## Homo sapiens SEPHS1 (Selenide, water dikinase 1) [P49903] (entries 1 to 276 of 828)

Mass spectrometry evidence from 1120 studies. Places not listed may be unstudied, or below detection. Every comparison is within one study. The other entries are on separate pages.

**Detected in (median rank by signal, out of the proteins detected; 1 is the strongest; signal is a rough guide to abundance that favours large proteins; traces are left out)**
- iPSC-derived cardiomyocyte differentiation culture	#330 of 4400 (1 study)
- NLF cells	#380 of 3600 (1 study)
- induced pluripotent stem cells	#540 of 7000 (20 studies, middle half 480 to 740)
- H9 embryonic stem cells	#480 of 4600 (1 study)
- NCI-H660 cells	#740 of 9500 (1 study)
- iPS cells	#450 of 3400 (5 studies, 340 to 920)
- SK-N-BE(2)-C cells	#630 of 4700 (1 study)
- trophectoderm-like cells	#860 of 8600 (1 study)
- NT2 cells	#760 of 6100 (2 studies, 470 to 1000)
- AMO-1 cells	#640 of 3900 (2 studies, 590 to 680)
- HEK293 Flp-In cells	#960 of 8400 (1 study)
- embryonic stem cells	#880 of 7100 (6 studies, 420 to 2400)
- memory T cells	#790 of 5500 (1 study)
- naive T cells	#780 of 5400 (1 study)
- BeWo b30 cells	#680 of 4000 (1 study)
- B-ALL cells	#460 of 1800 (1 study)
- medulloblastoma	#960 of 7700 (2 studies, 680 to 1200)
- MDA-MB-415 cells	#700 of 4000 (1 study)
- thymus	#630 of 3100 (1 study)
- SCaBER cells	#850 of 5400 (1 study)
- naive pluripotent stem cells	#760 of 4300 (1 study)
- lymphoma cell lines	#1100 of 9100 (1 study)
- neurons	#890 of 5800 (1 study)
- ChiPS4 cells	#740 of 3900 (1 study)
- neural stem cells	#1100 of 8400 (2 studies, 870 to 1300)
- double-positive cells	#920 of 5800 (1 study)
- articular chondrocytes	#1000 of 7200 (1 study)
- pluripotent stem cell-derived neurons	#780 of 4100 (1 study)
- HEK293T cells (Homo sapiens with Severe acute respiratory syndrome coronavirus 2)	#890 of 5200 (1 study)
- EGI-1 cells	#940 of 5800 (1 study)
- hepatic progenitor cells	#720 of 3400 (1 study)
- HCC1937 cells	#810 of 4100 (1 study)
- neural progenitor cells	#1000 of 6500 (4 studies, 840 to 1400)
- Flp-In 293 cells	#1100 of 7700 (1 study)
- tonsil	#900 of 5000 (1 study)
- prostate cancer organoids	#1100 of 7100 (1 study)
- teratoma	#760 of 3400 (1 study)
- bone marrow stromal stem cells	#800 of 3700 (1 study)
- ACH-3P cells	#680 of 2600 (1 study)
- HMy2.C1R cells	#1200 of 7700 (1 study)
- lentoid bodies	#1300 of 8700 (1 study)
- iPSC-derived endothelial cells	#1100 of 6700 (1 study)
- umbilical cord blood	#650 of 2200 (1 study)
- OPM-2 cells	#1300 of 8100 (1 study)
- medulloblastoma tumor	#1300 of 8300 (1 study)
- telencephalic organoids	#1100 of 5900 (1 study)
- AML blasts	#1100 of 5800 (2 studies, 750 to 1400)
- T-REx-293 cells	#1200 of 7100 (2 studies, 1200 to 1300)
- VCaP cells	#1100 of 6300 (2 studies, 930 to 1400)
- skin tumor	#1200 of 6500 (1 study)
- organotypic epidermis	#1200 of 6700 (1 study)
- MNT-1 cells	#1100 of 5800 (2 studies, 960 to 1300)
- 2102Ep cells	#840 of 3200 (1 study)
- BT-474 cells	#1100 of 5800 (4 studies, 770 to 1900)
- H1299 cells	#1300 of 7300 (3 studies, 1200 to 2400)
- stem cell-derived cerebral organoids	#1100 of 5600 (1 study)
- endothelial colony forming cells	#1400 of 8300 (1 study)
- peripheral blood AML blasts	#1200 of 5500 (1 study)
- ventricular zone	#790 of 2600 (1 study)
- OECM-1 cells	#1300 of 6700 (1 study)
- CD4+ T cells	#1400 of 7700 (3 studies, 890 to 4600)
- HEL cells	#1200 of 5500 (1 study)
- KARPAS-45 cells	#940 of 3400 (1 study)
- cerebral organoids	#1200 of 5400 (9 studies, middle half 1000 to 1500)
- hepatocyte-like cells	#930 of 3300 (1 study)
- LS180 cells	#1700 of 11000 (1 study)
- MEG-01 cells	#1400 of 7300 (2 studies)
- NCI-H23 cells	#1300 of 6100 (2 studies, 1000 to 1500)
- PeTa cells	#1000 of 3700 (1 study)
- pancreatic stellate cells	#1100 of 4200 (1 study)
- SK-MEL-239 cells	#1100 of 4700 (1 study)
- NCI-H2030 cells	#1300 of 5600 (2 studies, 1200 to 1300)
- stem cell-derived islets	#1200 of 4700 (1 study)
- A2780 cells	#1300 of 6100 (4 studies, 470 to 2100)
- C-28/I2 cells	#1000 of 3800 (1 study)
- NBL-S cells	#1100 of 3900 (1 study)
- trophoblast stem cells	#1200 of 5200 (2 studies, 970 to 1500)
- SK-N-BE(2) cells	#1400 of 6600 (2 studies, 1100 to 1600)
- conventional CD4+ T cells	#940 of 3000 (1 study)
- iPSC-derived podocytes	#1000 of 3400 (1 study)
- kidney organoids	#1100 of 3800 (2 studies, 300 to 1800)
- cardiac organoids	#1300 of 5200 (2 studies, 1200 to 1300)
- mobilized peripheral blood CD34+ cells	#1600 of 8300 (1 study)
- ovarian tumor	#1500 of 7300 (3 studies, 790 to 1600)
- CD8+ T cells	#890 of 2600 (3 studies, 650 to 1400)
- iPSC-derived neurons	#1400 of 6800 (6 studies, 550 to 1700)
- iPSC-derived neuronal cells	#1500 of 7600 (1 study)
- brainstem organoids	#960 of 3000 (1 study)
- pancreatic cancer cells	#1500 of 7000 (2 studies, 1100 to 1900)
- SNU-475 cells	#570 of 1000 (1 study)
- HPB-ALL cells	#1000 of 3200 (1 study)
- regulatory T cells	#990 of 3100 (1 study)
- LP-1 cells	#1600 of 8100 (1 study)
- 1321N1 cells	#1900 of 11000 (1 study)
- HAP1 cells	#1500 of 7000 (12 studies, middle half 1300 to 1800)
- CD34+ hematopoietic stem/progenitor cells	#1500 of 7000 (1 study)
- U2OS cells	#1300 of 5200 (18 studies, middle half 1000 to 1700)
- iPSC-derived midbrain progenitor cells	#1500 of 6700 (1 study)
- LUHMES cells	#1300 of 4700 (2 studies, 1000 to 1500)
- leukemic stem/progenitor cells	#1600 of 7800 (1 study)
- peripheral blood leukocytes	#1200 of 4100 (1 study)
- Jurkat cells	#1400 of 5900 (18 studies, middle half 1100 to 1600)
- MOLT-4 cells	#1400 of 5600 (2 studies, 1000 to 1700)
- Patu-T cells	#960 of 2800 (1 study)
- chronic lymphocytic leukemia cells	#1100 of 3800 (3 studies, 1100 to 1300)
- cancer-associated fibroblasts	#1500 of 6700 (2 studies, 1200 to 1800)
- peripheral blood leukemia cells	#1400 of 5600 (3 studies, 1100 to 1400)
- WaGa cells (Homo sapiens with Merkel cell polyomavirus)	#1200 of 4200 (1 study)
- A431 cells	#1500 of 6200 (4 studies, 1200 to 2800)
- T47D cells	#1200 of 4300 (8 studies, middle half 1000 to 1700)
- skin organoid epidermis	#1600 of 7100 (1 study)
- SUP-T1 cells	#980 of 2700 (2 studies, 850 to 1100)
- H4 cells	#1400 of 5100 (1 study)
- brain organoids (Homo sapiens with Oropouche virus)	#1400 of 5200 (1 study)
- acute myeloid leukemia cells	#1200 of 4300 (1 study)
- induced neurons	#1500 of 5900 (5 studies, 170 to 2400)
- CD4+CCR6+ T cells	#1300 of 5000 (1 study)
- JHOC-5 cells	#1600 of 6900 (2 studies, 920 to 2300)
- ALL-SIL cells	#1100 of 3300 (1 study)
- BT40 cells	#1300 of 4600 (1 study)
- AC16 cells	#1600 of 6500 (2 studies, 1400 to 1700)
- Ramos cells	#1300 of 4500 (5 studies, 460 to 2900)
- pluripotent stem cells	#1500 of 5600 (1 study)
- naive B cells	#1100 of 3300 (2 studies, 660 to 1600)
- MD55A3 cells	#1700 of 7700 (1 study)
- iPSC-derived cardiomyocytes	#1300 of 4600 (8 studies, middle half 860 to 1600)
- SK-MEL-28 cells	#2000 of 11000 (1 study)
- Ewing sarcoma xenograft tumors (Homo sapiens with Mus musculus)	#1500 of 5600 (1 study)
- peripheral blood mononuclear cells	#1500 of 5900 (5 studies, 780 to 2000)
- LNCaP-abl cells	#860 of 1900 (1 study)
- HEK293T cells	#1500 of 5500 (42 studies, middle half 990 to 1700)
- iPSC-derived dopaminergic neurons	#1900 of 8800 (1 study)
- melanoma tumor	#1000 of 2700 (1 study)
- MKL-1 cells (Homo sapiens with Merkel cell polyomavirus)	#1200 of 3900 (1 study)
- OVCAR-8 cells	#1600 of 6300 (2 studies, 1500 to 1700)
- cortical plate	#1000 of 2600 (1 study)
- iPSC-derived neural stem cells	#780 of 1500 (1 study)
- renal proximal tubular epithelial cells (Homo sapiens with BK polyomavirus)	#1700 of 7500 (1 study)
- COR-L24 cells	#1900 of 8500 (1 study)
- QH cells	#1200 of 3500 (1 study)
- cervical squamous cell carcinoma cells	#1600 of 6300 (1 study)
- IMR-32 cells	#1100 of 3200 (1 study)
- SW1463 cells	#1900 of 8600 (1 study)
- neuroblastoma cells	#1100 of 2700 (2 studies, 750 to 1400)
- cardiac microtissues	#1100 of 2800 (1 study)
- A431/CCKBR cells	#1200 of 3500 (1 study)
- MOLM-13 cells	#1400 of 4800 (4 studies, 900 to 2100)
- NB1 cells	#1900 of 8300 (2 studies, 1200 to 2600)
- iPSC-derived neural stem cells (Homo sapiens with Dengue virus)	#800 of 1500 (1 study)
- iPSC-derived myoblasts	#1600 of 5700 (1 study)
- HEK293 cells	#1600 of 6000 (47 studies, middle half 1300 to 2300)
- CD3+ T cells	#1200 of 3100 (1 study)
- HGEK-16 gingival keratinocytes (Homo sapiens with Aggregatibacter aphrophilus with Aggregatibacter actinomycetemcomitans)	#1200 of 3300 (1 study)
- jejunal mucosa	#1700 of 6400 (1 study)
- BE(2)-C cells	#1500 of 5400 (2 studies, 1000 to 2100)
- colon organoids	#1800 of 7500 (1 study)
- urothelial cells (Homo sapiens with BK polyomavirus)	#1800 of 7500 (1 study)
- PEER cells	#1200 of 3400 (1 study)
- MCF-7 cells	#1400 of 4600 (31 studies, middle half 1100 to 1700)
- renal proximal tubular epithelial cells	#1800 of 7500 (1 study)
- EBC-1 cells	#1500 of 5000 (2 studies, 640 to 2300)
- mammary epithelial and breast cancer cell lines	#1400 of 4300 (1 study)
- CCRF-CEM cells	#1300 of 3600 (1 study)
- LNCaP cells	#1600 of 6000 (7 studies, 790 to 2300)
- iPSC-derived midbrain dopaminergic neurons	#1700 of 6800 (2 studies, 1400 to 2000)
- LOUCY cells	#1300 of 3600 (1 study)
- Caki-2 cells	#1200 of 3300 (1 study)
- hESC-derived organoids	#1800 of 7200 (1 study)
- spleen	#1200 of 3200 (1 study)
- urothelial cells	#1800 of 7500 (1 study)
- HMEC-1 cells	#1200 of 3300 (1 study)
- jejunal enterocytes	#1700 of 6200 (1 study)
- SH-SY5Y cells	#1800 of 7300 (14 studies, middle half 1600 to 2600)
- SKOV3-IP1 cells	#1700 of 6300 (1 study)
- HGEK-16 gingival keratinocytes (Homo sapiens with Aggregatibacter actinomycetemcomitans)	#1200 of 3300 (1 study)
- MelJuSo cells	#1700 of 6700 (1 study)
- mature monocyte-derived dendritic cells (Homo sapiens with human herpesvirus 2)	#1300 of 3800 (1 study)
- internal thoracic artery endothelial cells	#1200 of 3000 (1 study)
- RCC4 cells	#1700 of 6300 (1 study)
- SW620 cells	#1700 of 6500 (5 studies, 890 to 2400)
- HCT-15 cells	#1600 of 5900 (2 studies, 1100 to 2200)
- lung endothelial cells	#2000 of 8500 (1 study)
- HSB-2 cells	#1300 of 3300 (1 study)
- CD34+ bone marrow cells	#1400 of 4100 (1 study)
- SU-DIPGXIII cells	#1100 of 2600 (1 study)
- ERα-CALUX cells	#1500 of 4700 (1 study)
- A549 cells (Homo sapiens with Influenza A virus)	#1800 of 7100 (4 studies, 1700 to 4100)
- iPSC-derived neural stem cells (Homo sapiens with Zika virus)	#840 of 1500 (1 study)
- HK-2 cells (Homo sapiens with Severe acute respiratory syndrome coronavirus 2)	#1400 of 4300 (1 study)
- liver endothelial cells	#2000 of 8400 (1 study)
- endometrium	#1400 of 4000 (1 study)
- brain endothelial cells	#2000 of 8500 (1 study)
- jejunal enteroids	#1800 of 6700 (1 study)
- A549 cells	#1700 of 6300 (28 studies, middle half 1400 to 2000)
- Caki-1 cells	#1300 of 3400 (1 study)
- NCI-H1568 cells	#1900 of 7200 (1 study)
- 22Rv1 cells	#1600 of 5100 (9 studies, middle half 1500 to 1800)
- AsPC-1 cells	#1400 of 4000 (3 studies, 970 to 1700)
- N/TERT keratinocytes	#1500 of 4700 (1 study)
- intestine	#1100 of 2600 (1 study)
- PSN1 cells	#2100 of 8900 (1 study)
- MCF7-TR cells	#790 of 1300 (1 study)
- AML cells	#1700 of 5800 (4 studies, 970 to 3100)
- kidney endothelial cells	#2000 of 8500 (1 study)
- patient-derived glioblastoma cells	#1400 of 4100 (1 study)
- luminal progenitor cells	#1700 of 5800 (1 study)
- TIG-3 cells	#1800 of 6700 (1 study)
- A549-ACE2 cells (Homo sapiens with Severe acute respiratory syndrome coronavirus 2)	#1700 of 5700 (3 studies, 1300 to 3800)
- choroid plexus organoids	#1800 of 6300 (1 study)
- 92-1 cells	#1200 of 2900 (1 study)
- urothelial tumoroids	#1400 of 3800 (1 study)
- HGEK-16 gingival keratinocytes (Homo sapiens with Aggregatibacter aphrophilus)	#1300 of 3300 (1 study)
- neural stem cell spheroids	#1200 of 2600 (1 study)
- HEL92.1.7 cells	#1700 of 5800 (1 study)
- endothelial cells	#1500 of 4300 (1 study)
- RPMI-8226 cells	#1800 of 6200 (2 studies, 1700 to 1800)
- A549-ACE2 cells (Homo sapiens with Severe acute respiratory syndrome-related coronavirus)	#1700 of 5700 (1 study)
- colorectal tumor	#1600 of 5100 (4 studies, 1400 to 3300)
- SK-N-BE(2) cells (Homo sapiens with Human alphaherpesvirus 3)	#1700 of 5600 (1 study)
- A673 cells	#1700 of 5900 (2 studies, 1100 to 2400)
- SUM159PT cells	#1700 of 5600 (5 studies, 740 to 2300)
- urothelial tumor cells	#1400 of 3700 (1 study)
- bladder cancer cell lines	#1600 of 4900 (1 study)
- UM-UC-3 cells	#1600 of 5200 (1 study)
- Caco-2 cells	#1600 of 4900 (6 studies, 310 to 2600)
- HT-29 cells	#2100 of 8300 (4 studies, 1400 to 2700)
- Calu-3 cells (Homo sapiens with Severe acute respiratory syndrome coronavirus 2)	#2000 of 7400 (4 studies, 1400 to 2700)
- 2-cell embryo	#1800 of 6100 (1 study)
- H441 cells	#2000 of 7700 (2 studies, 1700 to 2400)
- AGS cells	#1700 of 5300 (3 studies, 1600 to 1700)
- SNU-387 cells	#1800 of 6300 (2 studies, 1400 to 2300)
- MM.1S cells	#1700 of 5600 (8 studies, middle half 1200 to 2500)
- Huh-7 Lunet cells	#1200 of 2700 (1 study)
- cholangiocytes	#2000 of 7500 (1 study)
- cortical neurons	#1100 of 2200 (1 study)
- pancreatic duct-like organoids	#1700 of 5200 (2 studies)
- blood outgrowth endothelial cells	#2100 of 8300 (1 study)
- HD-MB03 cells	#1500 of 4300 (2 studies, 1400 to 1700)
- aortic valve	#1400 of 3800 (1 study)
- SCC-25 cells	#1300 of 3300 (1 study)
- RKO cells	#1700 of 5600 (6 studies, 860 to 2600)
- cardiac endothelial cells	#2100 of 8400 (1 study)
- HK-2 cells	#1600 of 4600 (2 studies, 1300 to 1800)
- intestinal epithelial cell monolayers	#1700 of 5500 (1 study)
- U-87 MG cells	#2000 of 7400 (3 studies, 1500 to 2500)
- JeKo-1 cells	#1800 of 5500 (1 study)
- HUVEC	#1900 of 6500 (5 studies, 1300 to 2500)
- monocytes	#1300 of 2900 (4 studies, 1100 to 1800)
- tumor	#1900 of 6200 (1 study)
- MDA-MB-468 cells	#1800 of 5600 (5 studies, 1600 to 1900)
- monocyte-derived mature dendritic cells (Homo sapiens with Human alphaherpesvirus 1)	#1500 of 3900 (1 study)
- glioblastoma cells	#1900 of 6400 (5 studies, 1200 to 4100)
- A549-ACE2 cells	#1800 of 5700 (3 studies, 1300 to 3900)
- stem cell-derived cardiomyocyte aggregates	#1500 of 4000 (1 study)
- LPS141 cells	#2000 of 6600 (1 study)
- Huh7 cells	#2000 of 7300 (10 studies, middle half 1500 to 2900)
- cultured breast cell line	#2000 of 6900 (1 study)
- breast	#1800 of 5900 (3 studies, 1000 to 3100)
- A375 cells	#1900 of 6000 (12 studies, middle half 1600 to 2400)
- KG-1a cells	#1900 of 6000 (1 study)
- T-ALL cells	#1700 of 4800 (2 studies, 480 to 2900)
- Huh1 cells	#1900 of 5900 (2 studies, 1300 to 2400)
- EOL-1 cells	#1900 of 5900 (1 study)
- lung tumor	#1700 of 4700 (5 studies, 950 to 3800)
- iPSC-derived cardiac cells	#2000 of 6800 (1 study)
- cartilage chondrocytes	#1400 of 3100 (1 study)
- iPSC-derived microglia	#2000 of 6500 (3 studies, 1900 to 2000)
- MO3.13 cells	#1200 of 2400 (2 studies, 1000 to 1400)
- retinal pigment epithelium	#2100 of 7100 (1 study)
- QBI-293 cells	#2000 of 7000 (1 study)
- HepG2 cells	#1900 of 6200 (19 studies, middle half 1700 to 2200)
- SW1990 cells	#2100 of 7000 (1 study)
- iPSC-derived cortical neurons	#1800 of 5500 (2 studies, 1200 to 2400)
- LS174T cells	#1700 of 4700 (2 studies, 1500 to 1800)
- A549 cells (Homo sapiens with Human adenovirus C serotype 5)	#1800 of 5600 (1 study)
- SD-1 cells	#1900 of 5700 (1 study)